## Phospholipid and sphingomyelin species in whole brain of Cre-negative Plp1-iCKO-Myrf mice, 6 weeks after tamoxifen

Plp1-iCKO-Myrf mice carry a floxed Myrf gene and a tamoxifen-inducible Cre expressed from the Plp1 promoter in mature oligodendrocytes. Myrf is a transcription factor that oligodendrocytes need to maintain myelin. These brains come from Cre-negative littermates that received tamoxifen and control chow, so they keep Myrf and serve as non-demyelinating controls. Lipids were extracted from whole brain and measured by direct-infusion tandem mass spectrometry.

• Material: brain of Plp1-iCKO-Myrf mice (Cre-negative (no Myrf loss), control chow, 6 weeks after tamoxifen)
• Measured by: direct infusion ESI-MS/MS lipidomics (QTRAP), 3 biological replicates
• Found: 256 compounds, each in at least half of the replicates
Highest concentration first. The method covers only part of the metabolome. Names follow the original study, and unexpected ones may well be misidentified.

PC 34:1; PE 40:6; PC 32:0; PS 40:6; PE 38:4; PC 36:1; PE 38:6; PS 36:1; PI 38:4; PE 36:1; PC 38:4; PC 38:6; PC 36:4; PE 36:2; PC 34:0; PE 34:1; PE 38:5; PC 36:2.
SM 18:1;O2/18:0; PC 40:6; PE 40:4; PE 36:4; PE 40:7; PS 36:2; PE 38:0; PC 38:5; PS 38:4; PS 40:4; PC 32:1; PE O-38:6; SM 18:1;O2/24:1; PE O-40:6; PC 40:7; PA 34:1; PI 38:5; PI 36:4.
PC 34:2; PE O-38:5; PE O-36:3; PS 38:1; PE O-36:2; PE 38:1; PE 38:2; PS 34:1; PE 36:0; PC O-34:1; PE O-38:4; PC 38:1; LPC 16:0; PC 36:3; PE O-34:2; PE O-40:5; PC O-36:1; PE 44:10.
PE O-38:3; PE O-34:1; PE 36:3; PI 40:6; PS 40:7; PE O-36:1; PE O-40:4; PS 38:2; PA 36:2; PE O-38:2; PE 44:12; PC 40:4; LPE 22:6; PE O-36:4; PE 34:2; PC O-32:0; PC 38:2; PS 40:1.
PC 30:0; PC O-34:0; PE 38:3; SM 18:1;O2/18:1; PS 44:10; PE 40:5; LPE 18:1; PE 34:0; PS 38:3; PI 36:1; PC 40:5; LPC 18:1; SM 18:1;O2/24:0; LPC 18:0; PS 44:12; PS 40:2; PI 38:6; PS 38:6.
LPE 16:0; PA 38:4; PE O-36:5; PE O-38:0; PE 42:7; PC 40:2; PE 42:10; PS 38:5; PE 40:8; SM 18:1;O2/16:0; LPE 20:4; PC O-32:1; PI 34:1; PE 36:5; PE O-38:1; PC 44:12; PC O-36:2; PE 32:0.
PC 40:8; PC O-38:1; PC 42:2; PC O-34:2; PC O-38:6; PC 42:10; PC 42:8; PE 40:2; PC 42:7; PE 42:8; PE 32:1; PA 38:2; PC 36:5; PC O-38:4; PS 42:8; PE 44:11; PS O-36:1; PC O-40:6.
PA 40:6; PE 42:9; PA 36:4; PI 36:2; PC O-38:0; PI 38:3; PE 42:5; PS 40:8; PS 42:7; LPC 22:6; PA 32:0; PE 42:6; PE O-40:2; PE 42:4; PC O-38:2; PS 42:9; PC O-36:4; PC O-38:5.
PS 44:11; PS 36:4; PC O-36:3; PS O-38:1; PC 42:9; PS 36:3; PI 40:4; LPC 20:4; PC O-36:5; SM 18:1;O2/22:1: found in 2 of 3; PS 42:6; PS 42:10; PS 40:3; PC 42:4; PI 40:7; PI 38:2; LPE 20:1; PS 34:0.
PC O-36:0; PS 42:5; PA 38:5; PE 40:3; PC 42:5; PE O-34:0; PI 40:5; PS 34:2; PC O-40:5; PC O-40:2; PA 32:1; PA 34:2; PE O-40:3; PC O-38:3; PC 38:0: found in 2 of 3; PE 44:9; PS O-38:6; PC O-40:4.
PA 38:3; PI 38:1; PC 42:6; PC 44:2; PA 36:3; PE O-34:3; PE O-32:1; PC 40:3; PS 44:9; PC 44:10; PI 36:3; PE 42:2; PA 38:6; PE O-32:0; PC O-40:3; PI 36:5; PC 44:8; PC 42:3.
PI 40:8; PC 36:6; PE 36:6; PC 44:5; PS 38:0; PS 44:7; LPC 20:1; PS O-38:2; PA 40:5; PS 44:8; PC 44:4; PS O-36:2; PC 44:11: found in 2 of 3; PC 42:11; PI 40:2; PA 40:7: found in 2 of 3; PS O-34:1; PS O-40:4: found in 2 of 3.
PC 34:3; PS O-40:2; PS O-40:5; PC 34:4; PE-Cer 18:0; PI 34:2; PE 42:3: found in 2 of 3; PS 42:11; PC 44:9; PS 40:5: found in 2 of 3; LPC 16:1; PE 44:7: found in 2 of 3; PC O-32:2; PE 34:3; PE O-36:0: found in 2 of 3; PE 44:8: found in 2 of 3; PE O-32:2; PI 40:1.
PS O-38:4; PC 44:6; PS 32:1; PE 44:4; PC O-34:3; PE 44:5: found in 2 of 3; LPC 20:3; PS 32:0: found in 2 of 3; PS 38:7: found in 2 of 3; PC O-32:3; LPE 20:3: found in 2 of 3; LPC 20:5; PE 34:4: found in 2 of 3; PE 44:6: found in 2 of 3; PC O-34:4; PS 44:5: found in 2 of 3; PS 44:3: found in 2 of 3; PE-Cer 16:1: found in 2 of 3.
PC 44:7; PS 44:6: found in 2 of 3; PE 32:2; PC 44:3: found in 2 of 3.

The most abundant species are the major membrane phospholipids PC 34:1, PE 40:6, PC 32:0 and PS 40:6, as expected for brain. The panel covers glycerophospholipid classes, lysophospholipids and sphingomyelins. Cholesterol and galactosylceramides, which are major myelin lipids, are not part of it.